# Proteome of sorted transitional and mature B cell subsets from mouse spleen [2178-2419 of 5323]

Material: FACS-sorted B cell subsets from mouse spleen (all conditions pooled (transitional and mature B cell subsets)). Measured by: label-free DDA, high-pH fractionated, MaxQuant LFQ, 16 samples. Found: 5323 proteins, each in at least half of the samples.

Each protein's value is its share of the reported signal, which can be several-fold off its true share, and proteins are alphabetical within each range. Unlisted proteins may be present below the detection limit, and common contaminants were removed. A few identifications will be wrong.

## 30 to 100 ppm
gene	description
Abcf3	ATP-binding cassette sub-family F member 3
Abhd12	Lysophosphatidylserine lipase ABHD12
Abraxas2	BRISC complex subunit Abraxas 2
Acaca	Acetyl-CoA carboxylase 1
Acbd3	Golgi resident protein GCP60
Acot13	Acyl-coenzyme A thioesterase 13
Acp1	Low molecular weight phosphotyrosine protein phosphatase
Ada	Adenosine deaminase
Akna	Microtubule organization protein AKNA
Anapc1	Anaphase-promoting complex subunit 1
Anapc5	Anaphase-promoting complex subunit 5
Angel2	Protein angel homolog 2
Ap5b1	AP-5 complex subunit beta-1
Apaf1	Apoptotic protease-activating factor 1
Appl1	DCC-interacting protein 13-alpha
Arfgap1	ADP-ribosylation factor GTPase-activating protein 1
Arglu1	Arginine and glutamate-rich protein 1
Arhgef7	Rho guanine nucleotide exchange factor 7
Arid2	AT-rich interactive domain-containing protein 2
Arid4a	AT-rich interactive domain-containing protein 4A
Armc8	Armadillo repeat-containing protein 8
Aspscr1	Tether containing UBX domain for GLUT4
Atm	Serine-protein kinase ATM
Bccip	BRCA2 and CDKN1A-interacting protein
Bdh1	D-beta-hydroxybutyrate dehydrogenase, mitochondrial
Bles03	UPF0696 protein C11orf68 homolog
Bms1	BMS1 homolog, ribosome assembly protein (Yeast)
Bphl	Serine hydrolase BPHL
Brcc3	Lys-63-specific deubiquitinase BRCC36
Brd3	Bromodomain-containing protein 3
Bysl	Bystin
Ccdc124	Coiled-coil domain-containing protein 124
Ccdc22	Coiled-coil domain-containing protein 22
Ccdc50	Coiled-coil domain-containing protein 50
Ccdc93	Coiled-coil domain-containing protein 93
Cd2bp2	CD2 antigen cytoplasmic tail-binding protein 2
Cd40	Tumor necrosis factor receptor superfamily member 5
Cd72	B-cell differentiation antigen CD72
Cep250	Centrosome-associated protein CEP250
Cetn2	Centrin-2
Cnot2	CCR4-NOT transcription complex subunit 2
Cnot3	CCR4-NOT transcription complex subunit 3
Cpm	Carboxypeptidase M
Cpsf4	Cleavage and polyadenylation specificity factor subunit 4
Cr1l	Complement component receptor 1-like protein
Cwc27	Spliceosome-associated protein CWC27 homolog
Dap3	Small ribosomal subunit protein mS29
Dbr1	Lariat debranching enzyme
Dcaf1	DDB1- and CUL4-associated factor 1
Dcaf8	DDB1- and CUL4-associated factor 8
Dctn4	Dynactin subunit 4
Dgkz	Diacylglycerol kinase zeta
Dhrs1	Dehydrogenase/reductase SDR family member 1
Dhx29	ATP-dependent RNA helicase DHX29
Diablo	Diablo IAP-binding mitochondrial protein
Dis3l2	DIS3-like exonuclease 2
Dnajc3	DnaJ homolog subfamily C member 3
Edc3	Enhancer of mRNA-decapping protein 3
Eef1e1	Eukaryotic translation elongation factor 1 epsilon-1
Fam136a	Protein FAM136A
Fam76b	Protein FAM76B
Fcgr2	Low affinity immunoglobulin gamma Fc region receptor II
Fhod1	FH1/FH2 domain-containing protein 1
Filip1l	Filamin A-interacting protein 1-like
Fmr1	Fragile X messenger ribonucleoprotein 1
Foxo1	Forkhead box protein O1
Ftsj3	pre-rRNA 2'-O-ribose RNA methyltransferase FTSJ3
Galk2	N-acetylgalactosamine kinase
Galnt1	Polypeptide N-acetylgalactosaminyltransferase 1
Gfm1	Elongation factor G, mitochondrial
Gimap5	GTPase IMAP family member 5
Gmeb1	Glucocorticoid modulatory element-binding protein 1
Gnl2	Nucleolar GTP-binding protein 2
Gns	N-acetylglucosamine-6-sulfatase
Gorasp2	Golgi reassembly-stacking protein 2
Grap2	GRB2-related adaptor protein 2
Hars2	Histidine--tRNA ligase, mitochondrial
Hectd1	E3 ubiquitin-protein ligase HECTD1
Hexim1	Protein HEXIM1
Hsd17b8	(3R)-3-hydroxyacyl-CoA dehydrogenase
Hsdl2	Hydroxysteroid dehydrogenase-like protein 2
Hspbp1	Hsp70-binding protein 1
Igbp1	Immunoglobulin-binding protein 1
Ints10	Integrator complex subunit 10
IntS13	Integrator complex subunit 13
Ints9	Integrator complex subunit 9
Irf3	Interferon regulatory factor 3
Isy1	Pre-mRNA-splicing factor ISY1 homolog
Itprip	Inositol 1,4,5-trisphosphate receptor-interacting protein
Kat6a	Histone acetyltransferase KAT6A
Kat7	Histone acetyltransferase KAT7
Kat8	Histone acetyltransferase KAT8
Kbtbd11	Kelch repeat and BTB domain-containing protein 11
Klhl14	Kelch-like protein 14
Kpna4	Importin subunit alpha-3
Lamtor1	Ragulator complex protein LAMTOR1
Las1l	Ribosomal biogenesis protein LAS1L
Lemd3	Inner nuclear membrane protein Man1
Lig3	DNA ligase 3
Lman1	Protein ERGIC-53
Lrch3	DISP complex protein LRCH3
Magt1	Dolichyl-diphosphooligosaccharide--protein glycosyltransferase subunit MAGT1
Man1a1	Mannosyl-oligosaccharide 1,2-alpha-mannosidase IA
Man2c1	Alpha-mannosidase 2C1
Map4k2	Mitogen-activated protein kinase kinase kinase kinase 2
Mapk3	Mitogen-activated protein kinase 3
Mapkapk2	MAP kinase-activated protein kinase 2
Mapre2	Microtubule-associated protein RP/EB family member 2
Mboat7	Membrane-bound acylglycerophosphatidylinositol O-acyltransferase MBOAT7
Mccc2	Methylcrotonoyl-CoA carboxylase beta chain, mitochondrial
Mesd	LRP chaperone MESD
Mettl16	RNA N(6)-adenosine-methyltransferase METTL16
Mgat1	Alpha-1,3-mannosyl-glycoprotein 2-beta-N-acetylglucosaminyltransferase
Mia3	Transport and Golgi organization protein 1 homolog
Mms19	MMS19 nucleotide excision repair protein homolog
Mon2	Protein MON2 homolog
Mre11	Double-strand break repair protein MRE11
Mrpl37	Large ribosomal subunit protein mL37
Mycbp	c-Myc-binding protein
Myo9b	Unconventional myosin-IXb
Nat2	Arylamine N-acetyltransferase 2
Ncbp2	Nuclear cap-binding protein subunit 2
Nceh1	Neutral cholesterol ester hydrolase 1
Ncoa3	Nuclear receptor coactivator 3
Ndufa7	NADH dehydrogenase [ubiquinone] 1 alpha subcomplex subunit 7
Ndufb3	NADH dehydrogenase [ubiquinone] 1 beta subcomplex subunit 3
Ndufb6	NADH dehydrogenase [ubiquinone] 1 beta subcomplex subunit 6
Nemf	Ribosome quality control complex subunit NEMF
Nfatc1	Nuclear factor of activated T-cells, cytoplasmic 1
Nfatc2ip	NFATC2-interacting protein
Nfs1	Cysteine desulfurase
Nfyc	Nuclear transcription factor Y subunit gamma
Nhlrc2	NHL repeat-containing protein 2
Nipsnap1	Protein NipSnap homolog 1
Nit1	Deaminated glutathione amidase
Nr2c2	Nuclear receptor subfamily 2 group C member 2
Nt5dc1	5'-nucleotidase domain-containing protein 1
Nudt16	U8 snoRNA-decapping enzyme
Nup58	Nucleoporin p58/p45
P01631	Ig kappa chain V-II region 26-10
Pabpc4	Polyadenylate-binding protein
Pak1ip1	p21-activated protein kinase-interacting protein 1
Papss1	Bifunctional 3'-phosphoadenosine 5'-phosphosulfate synthase 1
Parp2	Poly [ADP-ribose] polymerase 2
Parp9	Protein mono-ADP-ribosyltransferase PARP9
Pcid2	PCI domain-containing protein 2
Pcyox1	Prenylcysteine oxidase 1
Pdcl3	Phosducin-like protein 3
Pdhx	Pyruvate dehydrogenase protein X component, mitochondrial
Pfdn1	Prefoldin subunit 1
Pfdn6	Prefoldin subunit 6
Pgm3	Phosphoacetylglucosamine mutase
Pgrmc1	Membrane-associated progesterone receptor component 1
Pin1	Peptidyl-prolyl cis-trans isomerase NIMA-interacting 1
Pin4	Peptidyl-prolyl cis-trans isomerase NIMA-interacting 4
Plekhf2	Pleckstrin homology domain-containing family F member 2
Pola1	DNA polymerase alpha catalytic subunit
Polr2h	DNA-directed RNA polymerases I, II, and III subunit RPABC3
Pou2f2	POU domain, class 2, transcription factor 2
Ppat	Amidophosphoribosyltransferase
Ppox	Protoporphyrinogen oxidase
Ppp1r10	Serine/threonine-protein phosphatase 1 regulatory subunit 10
Ppp3r1	Calcineurin subunit B type 1
Prkdc	DNA-dependent protein kinase catalytic subunit
Prorsd1	Prolyl-tRNA synthetase associated domain-containing protein 1
Prrc2a	Protein PRRC2A
Prxl2a	Peroxiredoxin-like 2A
Psap	Prosaposin
Psd4	PH and SEC7 domain-containing protein 4
Ptcd3	Small ribosomal subunit protein mS39
Ptp4a2	Protein tyrosine phosphatase type IVA 2
Ptpn23	Tyrosine-protein phosphatase non-receptor type 23
Rad23a	UV excision repair protein RAD23 homolog A
Rap1a	Ras-related protein Rap-1A
Rbm5	RNA-binding protein 5
Rcor1	REST corepressor 1
Rdh14	Retinol dehydrogenase 14
Rnaseh2b	Ribonuclease H2 subunit B
Rngtt	mRNA-capping enzyme
Rock2	Rho-associated protein kinase 2
Rrp1	Ribosomal RNA processing protein 1 homolog A
Rrp1b	Ribosomal RNA processing protein 1 homolog B
Rsu1	Ras suppressor protein 1
Sars2	Serine--tRNA ligase, mitochondrial
Scrn2	Secernin-2
Sdhc	Succinate dehydrogenase cytochrome b560 subunit, mitochondrial
Sec11c	Signal peptidase complex catalytic subunit SEC11C
Sec16a	Protein transport protein Sec16A
Sec23a	Protein transport protein Sec23A
Sec62	Translocation protein SEC62
Setd1a	Histone-lysine N-methyltransferase SETD1A
Setd2	Histone-lysine N-methyltransferase SETD2
Sh3gl1	Endophilin-A2
Siglec10	Sialic acid-binding Ig-like lectin 10
Slc25a13	Electrogenic aspartate/glutamate antiporter SLC25A13, mitochondrial
Smap	Small acidic protein
Smg1	Serine/threonine-protein kinase SMG1
Snx20	Sorting nexin-20
Spag7	Sperm-associated antigen 7
Strn3	Striatin-3
Sts	Steryl-sulfatase
Supv3l1	ATP-dependent RNA helicase SUPV3L1, mitochondrial
Suz12	Polycomb protein Suz12
Synrg	Synergin gamma
Syvn1	E3 ubiquitin-protein ligase synoviolin
Taf4	TATA-box binding protein associated factor 4
Tars2	Threonine--tRNA ligase, mitochondrial
Tbk1	Serine/threonine-protein kinase TBK1
Tbrg4	FAST kinase domain-containing protein 4
Thoc6	THO complex subunit 6 homolog
Timm9	Mitochondrial import inner membrane translocase subunit Tim9
Tmem33	Transmembrane protein 33
Trappc11	Trafficking protein particle complex subunit 11
Trex1	Three-prime repair exonuclease 1
Trim34a	E3 ubiquitin-protein ligase TRIM34A
Trmt1l	tRNA (guanine(27)-N(2))-dimethyltransferase
Txndc12	Thioredoxin domain-containing protein 12
Txnrd2	Thioredoxin reductase 2, mitochondrial
Ube2v1	Ubiquitin-conjugating enzyme E2 variant 1
Ubqln2	Ubiquilin-2
Uck1	Uridine-cytidine kinase 1
Ufc1	Ubiquitin-fold modifier-conjugating enzyme 1
Ufd1	Ubiquitin recognition factor in ER-associated degradation protein 1
Ufm1	Ubiquitin-fold modifier 1
Upf2	Regulator of nonsense transcripts 2
Usp19	Ubiquitin carboxyl-terminal hydrolase 19
Usp47	Ubiquitin carboxyl-terminal hydrolase 47
Vps33a	Vacuolar protein sorting-associated protein 33A
Vps33b	Vacuolar protein sorting-associated protein 33B
Vta1	Vacuolar protein sorting-associated protein VTA1 homolog
Vwa8	von Willebrand factor A domain-containing protein 8
Washc4	WASH complex subunit 4
Wdr26	WD repeat-containing protein 26
Wdr91	WD repeat-containing protein 91
Wtap	Pre-mRNA-splicing regulator WTAP
Xpo4	Exportin-4
Xrcc1	DNA repair protein XRCC1
Xrn1	5'-3' exoribonuclease 1
Yme1l1	ATP-dependent zinc metalloprotease YME1L1
Ythdf3	YTH domain-containing family protein 3
Zpr1	Zinc finger protein ZPR1
Zzef1	Zinc finger ZZ-type and EF-hand domain-containing protein 1